# Glycine max LOC100811003 (Heat shock 70 kDa protein, mitochondrial)

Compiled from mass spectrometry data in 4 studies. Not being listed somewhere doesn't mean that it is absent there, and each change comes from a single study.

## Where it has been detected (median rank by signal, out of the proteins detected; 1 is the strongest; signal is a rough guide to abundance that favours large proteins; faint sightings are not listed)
- radicle  #860 of 3100 (1 study)
- tofu  #670 of 1300 (1 study)
- seed  #1200 of 3500 (1 study)

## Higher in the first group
- roots including hypocotyl of 4-day-old soybean seedlings, cultivar Enrei; flooding (2 days) vs non-flooded, in wild type: 4.1× (n=3)
- roots including hypocotyl of 4-day-old soybean seedlings, flooding-tolerant mutant line; flooding (2 days) vs non-flooded, in mutant line: 5.3× (n=3)